Sus scrofa DXO Decapping nuclease

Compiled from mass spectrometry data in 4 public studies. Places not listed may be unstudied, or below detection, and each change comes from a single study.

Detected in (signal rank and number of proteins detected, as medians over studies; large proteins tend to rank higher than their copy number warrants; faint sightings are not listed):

- pancreas: rank 4000 of 6500 (2 studies, 3800 to 4100)
- pituitary gland: rank 4400 of 6400 (1 study)
- pancreatic ductal organoids: rank 5500 of 8300 (1 study)